# Escherichia coli cusC (Cation efflux system protein CusC) [P77211]

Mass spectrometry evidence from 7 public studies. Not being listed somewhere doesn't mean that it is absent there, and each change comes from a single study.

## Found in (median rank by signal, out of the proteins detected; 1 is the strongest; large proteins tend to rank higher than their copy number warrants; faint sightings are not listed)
  adhered cells; no. 370 of 950 (1 study)
  biofilm; no. 1300 of 2500 (1 study)

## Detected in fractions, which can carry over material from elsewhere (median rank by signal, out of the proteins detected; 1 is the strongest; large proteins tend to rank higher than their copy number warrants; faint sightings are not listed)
  cultured cells, protein aggregates; no. 120 of 2400 (1 study)

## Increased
  hfq deletion vs wild type — Escherichia coli K-12 MG1655 cells grown in Gutnick minimal medium and nitrogen-starved for 24 h — 1.4× (n=3)
  strain LY177 vs strain BW25113, both in glucose — Escherichia coli cells grown in M9 minimal medium — 2× (n=3)

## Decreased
  editing-deficient IleRS vs wild-type IleRS, both with clpB deletion and valine added — Escherichia coli K-12 cells — 2× (n=4)
  editing-deficient IleRS vs wild-type IleRS, both with clpB deletion and norvaline added — Escherichia coli K-12 cells — 3.2× (n=4)
  norvaline added vs no addition, editing-deficient IleRS with clpB deletion — Escherichia coli K-12 cells — 2.6× (n=4)
  valine added vs no addition, editing-deficient IleRS — Escherichia coli K-12 cells — 1.7× (n=4)
  norvaline added vs no addition, editing-deficient IleRS — Escherichia coli K-12 cells — 2.1× (n=4)
  aerobic vs anaerobic growth, wild type — Escherichia coli K-12 MG1655 cells grown in MOPS glucose minimal medium — 65× (n=3)
  argR deletion vs wild type, both in glucose plus L-arginine — Escherichia coli BW25113 cells grown in M9 minimal medium — 2.4× (n=3)
  glucose plus casamino acids vs glucose only, wild type — Escherichia coli BW25113 cells grown in M9 minimal medium — quantified only in WT glucose (n=3)
  glucose plus casamino acids vs glucose only, argR deletion — Escherichia coli BW25113 cells grown in M9 minimal medium — quantified only in argR glucose (n=3)
  glucose plus casamino acids vs glucose only, strain LY177 — Escherichia coli cells grown in M9 minimal medium — quantified only in LY177 glucose (n=3)
  stationary phase (22 h) vs exponential phase (3 h) — Escherichia coli BLR(DE3) cells grown in Luria Bertani broth — 3.3× (n=5)